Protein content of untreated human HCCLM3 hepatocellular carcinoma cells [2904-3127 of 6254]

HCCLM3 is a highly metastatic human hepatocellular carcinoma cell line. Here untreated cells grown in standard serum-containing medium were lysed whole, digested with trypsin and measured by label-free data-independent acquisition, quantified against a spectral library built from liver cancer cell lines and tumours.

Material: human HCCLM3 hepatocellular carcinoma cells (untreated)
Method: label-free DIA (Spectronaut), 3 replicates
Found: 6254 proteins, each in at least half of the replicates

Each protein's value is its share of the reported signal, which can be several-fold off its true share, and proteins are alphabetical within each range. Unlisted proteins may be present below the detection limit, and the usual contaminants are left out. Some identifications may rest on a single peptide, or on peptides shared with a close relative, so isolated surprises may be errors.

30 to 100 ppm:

| gene | protein id | description |
| --- | --- | --- |
| AATF | Q9NY61 | Protein AATF |
| ACP1 | P24666 | Low molecular weight phosphotyrosine protein phosphatase |
| ACSL6 | Q9UKU0 | Long-chain-fatty-acid--CoA ligase 6 |
| BMS1 | Q14692 | Ribosome biogenesis protein BMS1 homolog |
| CPSF4 | O95639 | Cleavage and polyadenylation specificity factor subunit 4 |
| DHX37 | Q8IY37 | Probable ATP-dependent RNA helicase DHX37 |
| DICER1 | Q9UPY3 | Endoribonuclease Dicer |
| DIDO1 | Q9BTC0 | Death-inducer obliterator 1 |
| ERAP2 | Q6P179 | Endoplasmic reticulum aminopeptidase 2 |
| F11R | Q9Y624 | Junctional adhesion molecule A |
| MTIF2 | P46199 | Translation initiation factor IF-2, mitochondrial |
| NPEPL1 | Q8NDH3 | Probable aminopeptidase NPEPL1 |
| OTUD7B | Q6GQQ9 | OTU domain-containing protein 7B |
| PDRG1 | Q9NUG6 | p53 and DNA damage-regulated protein 1 |
| POLR1A | O95602 | DNA-directed RNA polymerase I subunit RPA1 |
| QKI | Q96PU8 | KH domain-containing RNA-binding protein QKI |
| SMYD5 | Q6GMV2 | Protein-lysine N-trimethyltransferase SMYD5 |
| TACC3 | Q9Y6A5 | Transforming acidic coiled-coil-containing protein 3 |
| WDR70 | Q9NW82 | WD repeat-containing protein 70 |

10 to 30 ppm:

| symbol | accession | name |
| --- | --- | --- |
| AAGAB | Q6PD74 | Alpha- and gamma-adaptin-binding protein p34 |
| ACP6 | Q9NPH0 | Lysophosphatidic acid phosphatase type 6 |
| ADK | P55263 | Adenosine kinase |
| AFF4 | Q9UHB7 | AF4/FMR2 family member 4 |
| AFTPH | Q6ULP2 | Aftiphilin |
| AIDA | Q96BJ3 | Axin interactor, dorsalization-associated protein |
| AIFM2 | Q9BRQ8 | Ferroptosis suppressor protein 1 |
| AKAP8L | Q9ULX6 | A-kinase anchor protein 8-like |
| AKR7A3 | O95154 | Aldo-keto reductase family 7 member A3 |
| AKT1S1 | Q96B36 | Proline-rich AKT1 substrate 1 |
| ALG5 | Q9Y673 | Dolichyl-phosphate beta-glucosyltransferase |
| ANKFY1 | Q9P2R3 | Rabankyrin-5 |
| ANKRD17 | O75179 | Ankyrin repeat domain-containing protein 17 |
| ANKZF1 | Q9H8Y5 | tRNA endonuclease ANKZF1 |
| APLP2 | Q06481 | Amyloid beta precursor like protein 2 |
| APOOL | Q6UXV4 | MICOS complex subunit MIC27 |
| APP | P05067 | Amyloid-beta precursor protein |
| ARHGAP12 | Q8IWW6 | Rho GTPase-activating protein 12 |
| ARHGAP35 | Q9NRY4 | Rho GTPase-activating protein 35 |
| ARIH2 | O95376 | E3 ubiquitin-protein ligase ARIH2 |
| ARL3 | P36405 | ADP-ribosylation factor-like protein 3 |
| ATF7IP | Q6VMQ6 | Activating transcription factor 7-interacting protein 1 |
| ATG7 | O95352 | Ubiquitin-like modifier-activating enzyme ATG7 |
| ATM | Q13315 | Serine-protein kinase ATM |
| ATP2B4 | P23634 | Plasma membrane calcium-transporting ATPase 4 |
| ATP5PF | P18859 | ATP synthase peripheral stalk subunit F6, mitochondrial |
| ATP6V1F | Q16864 | V-type proton ATPase subunit F |
| ATPAF1 | Q5TC12 | ATP synthase mitochondrial F1 complex assembly factor 1 |
| B3GAT3 | O94766 | Galactosylgalactosylxylosylprotein 3-beta-glucuronosyltransferase 3 |
| BCAM | P50895 | Basal cell adhesion molecule |
| BCL2L1 | Q07817 | Bcl-2-like protein 1 |
| BET1L | Q9NYM9 | BET1-like protein |
| BRCC3 | P46736 | Lys-63-specific deubiquitinase BRCC36 |
| C4BPA | P04003 | C4b-binding protein alpha chain |
| CAVIN3 | Q969G5 | Caveolae-associated protein 3 |
| CCDC134 | Q9H6E4 | Coiled-coil domain-containing protein 134 |
| CCL20 | P78556 | C-C motif chemokine 20 |
| CD276 | Q5ZPR3 | CD276 antigen |
| CDC42BPB | Q9Y5S2 | Serine/threonine-protein kinase MRCK beta |
| CDC73 | Q6P1J9 | Parafibromin |
| CDK5 | Q00535 | Cyclin-dependent kinase 5 |
| CEBPZ | Q03701 | CCAAT/enhancer-binding protein zeta |
| CEP63 | Q96MT8 | Centrosomal protein of 63 kDa |
| CHMP3 | Q9Y3E7 | Charged multivesicular body protein 3 |
| CIT | O14578 | Citron Rho-interacting kinase |
| CNN3 | Q15417 | Calponin-3 |
| CNOT10 | Q9H9A5 | CCR4-NOT transcription complex subunit 10 |
| COX7C | P15954 | Cytochrome c oxidase subunit 7C, mitochondrial |
| CPSF2 | Q9P2I0 | Cleavage and polyadenylation specificity factor subunit 2 |
| CRAT | P43155 | Carnitine O-acetyltransferase |
| DBR1 | Q9UK59 | Lariat debranching enzyme |
| DCAF1 | Q9Y4B6 | DDB1- and CUL4-associated factor 1 |
| DCAKD | Q8WVC6 | Dephospho-CoA kinase domain-containing protein |
| DNAJC10 | Q8IXB1 | DnaJ homolog subfamily C member 10 |
| DNAJC8 | O75937 | DnaJ homolog subfamily C member 8 |
| DPP8 | Q6V1X1 | Dipeptidyl peptidase 8 |
| DUS3L | Q96G46 | tRNA-dihydrouridine(47) synthase [NAD(P)(+)]-like |
| ECI2 | O75521 | Enoyl-CoA delta isomerase 2 |
| EDC3 | Q96F86 | Enhancer of mRNA-decapping protein 3 |
| EIF1 | P41567 | Eukaryotic translation initiation factor 1 |
| EIF2B4 | Q9UI10 | Translation initiation factor eIF2B subunit delta |
| ELMO2 | Q96JJ3 | Engulfment and cell motility protein 2 |
| ELP1 | O95163 | Elongator complex protein 1 |
| ENTPD5 | O75356 | Nucleoside diphosphate phosphatase ENTPD5 |
| EPHB2 | P29323 | Ephrin type-B receptor 2 |
| ERLEC1 | Q96DZ1 | Endoplasmic reticulum lectin 1 |
| ETNK1 | Q9HBU6 | Ethanolamine kinase 1 |
| EXOSC5 | Q9NQT4 | Exosome complex component RRP46 |
| EXOSC7 | Q15024 | Exosome complex component RRP42 |
| FAM120C | Q9NX05 | Constitutive coactivator of PPAR-gamma-like protein 2 |
| FDXR | P22570 | NADPH:adrenodoxin oxidoreductase, mitochondrial |
| FTL | P02792 | Ferritin light chain |
| FUCA1 | P04066 | Tissue alpha-L-fucosidase |
| GBP1 | P32455 | Guanylate-binding protein 1 |
| GEMIN5 | Q8TEQ6 | Gem-associated protein 5 |
| GLTP | Q9NZD2 | Glycolipid transfer protein |
| GLYR1 | Q49A26 | Cytokine-like nuclear factor N-PAC |
| GOT1 | P17174 | Aspartate aminotransferase, cytoplasmic |
| GPHN | Q9NQX3 | Gephyrin |
| GRIPAP1 | Q4V328 | GRIP1-associated protein 1 |
| GSTZ1 | O43708 | Maleylacetoacetate isomerase |
| GTF2E1 | P29083 | General transcription factor IIE subunit 1 |
| HDDC2 | Q7Z4H3 | 5'-deoxynucleotidase HDDC2 |
| HEATR5B | Q9P2D3 | HEAT repeat-containing protein 5B |
| HEXIM1 | O94992 | Protein HEXIM1 |
| HGD | Q93099 | Homogentisate 1,2-dioxygenase |
| HIBCH | Q6NVY1 | 3-hydroxyisobutyryl-CoA hydrolase, mitochondrial |
| ITGA1 | P56199 | Integrin alpha-1 |
| KCT2 | Q8NC54 | Keratinocyte-associated transmembrane protein 2 |
| KRAS | P01116 | GTPase KRas |
| LACTB | P83111 | Serine beta-lactamase-like protein LACTB, mitochondrial |
| LAMTOR1 | Q6IAA8 | Ragulator complex protein LAMTOR1 |
| LARS2 | Q15031 | Leucine--tRNA ligase, mitochondrial |
| LEMD2 | Q8NC56 | LEM domain-containing protein 2 |
| LGALSL | Q3ZCW2 | Galectin-related protein |
| LPCAT4 | Q643R3 | Lysophospholipid acyltransferase LPCAT4 |
| LRIT1 | Q9P2V4 | Leucine-rich repeat, immunoglobulin-like domain and transmembrane domain-containing protein 1 |
| LYAR | Q9NX58 | Cell growth-regulating nucleolar protein |
| MAP1S | Q66K74 | Microtubule-associated protein 1S |
| MAPK1IP1L | Q8NDC0 | MAPK-interacting and spindle-stabilizing protein-like |
| METTL16 | Q86W50 | RNA N(6)-adenosine-methyltransferase METTL16 |
| MMP7 | P09237 | Matrilysin |
| MON2 | Q7Z3U7 | Protein MON2 homolog |
| MPG | P29372 | DNA-3-methyladenine glycosylase |
| MRPL15 | Q9P015 | Large ribosomal subunit protein uL15m |
| MRPL3 | P09001 | Large ribosomal subunit protein uL3m |
| MRPL48 | Q96GC5 | Large ribosomal subunit protein mL48 |
| MRPS12 | O15235 | Small ribosomal subunit protein uS12m |
| MRPS26 | Q9BYN8 | Small ribosomal subunit protein mS26 |
| MSMO1 | Q15800 | Methylsterol monooxygenase 1 |
| NAA20 | P61599 | N-alpha-acetyltransferase 20 |
| NAA30 | Q147X3 | N-alpha-acetyltransferase 30 |
| NAGA | P17050 | Alpha-N-acetylgalactosaminidase |
| NBEAL2 | Q6ZNJ1 | Neurobeachin-like protein 2 |
| NDUFA11 | Q86Y39 | NADH dehydrogenase [ubiquinone] 1 alpha subcomplex subunit 11 |
| NEDD4 | P46934 | E3 ubiquitin-protein ligase NEDD4 |
| NELFCD | Q8IXH7 | Negative elongation factor C/D |
| NFKB1 | P19838 | Nuclear factor NF-kappa-B p105 subunit |
| NIPSNAP3A | Q9UFN0 | Protein NipSnap homolog 3A |
| NQO2 | P16083 | Ribosyldihydronicotinamide dehydrogenase [quinone] |
| ORC2 | Q13416 | Origin recognition complex subunit 2 |
| OSGEP | Q9NPF4 | tRNA N6-adenosine threonylcarbamoyltransferase |
| OXSM | Q9NWU1 | 3-oxoacyl-[acyl-carrier-protein] synthase, mitochondrial |
| PACS1 | Q6VY07 | Phosphofurin acidic cluster sorting protein 1 |
| PAK1 | Q13153 | Serine/threonine-protein kinase PAK 1 |
| PARN | O95453 | Poly(A)-specific ribonuclease PARN |
| PARVA | Q9NVD7 | Alpha-parvin |
| PDS5B | Q9NTI5 | Sister chromatid cohesion protein PDS5 homolog B |
| PDZK1 | Q5T2W1 | Na(+)/H(+) exchange regulatory cofactor NHE-RF3 |
| PEA15 | Q15121 | Astrocytic phosphoprotein PEA-15 |
| PHF6 | Q8IWS0 | PHD finger protein 6 |
| PHKB | Q93100 | Phosphorylase b kinase regulatory subunit beta |
| PKP3 | Q9Y446 | Plakophilin-3 |
| PLEKHF2 | Q9H8W4 | Pleckstrin homology domain-containing family F member 2 |
| PLEKHS1 | Q5SXH7 | Pleckstrin homology domain-containing family S member 1 |
| PLPBP | O94903 | Pyridoxal phosphate homeostasis protein |
| PNKD | Q8N490 | Probable thioesterase PNKD |
| POLD3 | Q15054 | DNA polymerase delta subunit 3 |
| POLR1F | Q3B726 | DNA-directed RNA polymerase I subunit RPA43 |
| POLR2G | P62487 | DNA-directed RNA polymerase II subunit RPB7 |
| PPIC | P45877 | Peptidyl-prolyl cis-trans isomerase C |
| PPIE | Q9UNP9 | Peptidyl-prolyl cis-trans isomerase E |
| PPIL3 | Q9H2H8 | Peptidyl-prolyl cis-trans isomerase-like 3 |
| PPIL4 | Q8WUA2 | Peptidyl-prolyl cis-trans isomerase-like 4 |
| PPM1A | P35813 | Protein phosphatase 1A |
| PPP1R8 | Q12972 | Nuclear inhibitor of protein phosphatase 1 |
| PPP2R5C | Q13362 | Serine/threonine-protein phosphatase 2A 56 kDa regulatory subunit gamma isoform |
| PPP4R3A | Q6IN85 | Serine/threonine-protein phosphatase 4 regulatory subunit 3A |
| PQBP1 | O60828 | Polyglutamine-binding protein 1 |
| PREP | P48147 | Prolyl endopeptidase |
| PRKD2 | Q9BZL6 | Serine/threonine-protein kinase D2 |
| PSMG3 | Q9BT73 | Proteasome assembly chaperone 3 |
| QRICH1 | Q2TAL8 | Transcriptional regulator QRICH1 |
| RAB12 | Q6IQ22 | Ras-related protein Rab-12 |
| RAB2B | Q8WUD1 | Ras-related protein Rab-2B |
| RBBP6 | Q7Z6E9 | E3 ubiquitin-protein ligase RBBP6 |
| RBM42 | Q9BTD8 | RNA-binding protein 42 |
| RBX1 | P62877 | E3 ubiquitin-protein ligase RBX1 |
| RCL1 | Q9Y2P8 | RNA 3'-terminal phosphate cyclase-like protein |
| RIF1 | Q5UIP0 | Telomere-associated protein RIF1 |
| RNF115 | Q9Y4L5 | E3 ubiquitin-protein ligase RNF115 |
| RNF2 | Q99496 | E3 ubiquitin-protein ligase RING2 |
| ROCK2 | O75116 | Rho-associated protein kinase 2 |
| RPS4Y1 | P22090 | Small ribosomal subunit protein eS4, Y isoform 1 |
| SART1 | O43290 | U4/U6.U5 tri-snRNP-associated protein 1 |
| SBNO1 | A3KN83 | Protein strawberry notch homolog 1 |
| SCAF4 | O95104 | SR-related and CTD-associated factor 4 |
| SDF2L1 | Q9HCN8 | Stromal cell-derived factor 2-like protein 1 |
| SETX | Q7Z333 | Probable helicase senataxin |
| SLC25A20 | O43772 | Mitochondrial carnitine/acylcarnitine carrier protein |
| SLC35F6 | Q8N357 | Solute carrier family 35 member F6 |
| SLFN5 | Q08AF3 | Schlafen family member 5 |
| SMARCD1 | Q96GM5 | SWI/SNF-related matrix-associated actin-dependent regulator of chromatin subfamily D member 1 |
| SMN1 | Q16637 | Survival motor neuron protein |
| SNAPIN | O95295 | SNARE-associated protein Snapin |
| SPG21 | Q9NZD8 | Maspardin |
| STAM | Q92783 | Signal transducing adapter molecule 1 |
| STXBP1 | P61764 | Syntaxin-binding protein 1 |
| SUN2 | Q9UH99 | SUN domain-containing protein 2 |
| SUPT4H1 | P63272 | Transcription elongation factor SPT4 |
| TAF15 | Q92804 | TATA-binding protein-associated factor 2N |
| TBK1 | Q9UHD2 | Serine/threonine-protein kinase TBK1 |
| TMED3 | Q9Y3Q3 | Transmembrane emp24 domain-containing protein 3 |
| TMEM87A | Q8NBN3 | Transmembrane protein 87A |
| TMUB1 | Q9BVT8 | Transmembrane and ubiquitin-like domain-containing protein 1 |
| TOR1B | O14657 | Torsin-1B |
| TRAF2 | Q12933 | TNF receptor-associated factor 2 |
| TRAPPC1 | Q9Y5R8 | Trafficking protein particle complex subunit 1 |
| TRIM21 | P19474 | E3 ubiquitin-protein ligase TRIM21 |
| TRMT61A | Q96FX7 | tRNA (adenine(58)-N(1))-methyltransferase catalytic subunit TRMT61A |
| TSG101 | Q99816 | Tumor susceptibility gene 101 protein |
| TSR1 | Q2NL82 | Pre-rRNA-processing protein TSR1 homolog |
| TUBGCP4 | Q9UGJ1 | Gamma-tubulin complex component 4 |
| UFC1 | Q9Y3C8 | Ubiquitin-fold modifier-conjugating enzyme 1 |
| UFSP2 | Q9NUQ7 | Ufm1-specific protease 2 |
| UQCC1 | Q9NVA1 | Ubiquinol-cytochrome c reductase complex assembly factor 1 |
| UXS1 | Q8NBZ7 | UDP-glucuronic acid decarboxylase 1 |
| UXT | Q9UBK9 | Protein UXT |
| VPS16 | Q9H269 | Vacuolar protein sorting-associated protein 16 homolog |
| WASHC2C | Q9Y4E1 | WASH complex subunit 2C |
| WBP2 | Q969T9 | WW domain-binding protein 2 |
| WDHD1 | O75717 | WD repeat and HMG-box DNA-binding protein 1 |
| WDR3 | Q9UNX4 | WD repeat-containing protein 3 |
| WDR4 | P57081 | tRNA (guanine-N(7)-)-methyltransferase non-catalytic subunit WDR4 |
| XAB2 | Q9HCS7 | Pre-mRNA-splicing factor SYF1 |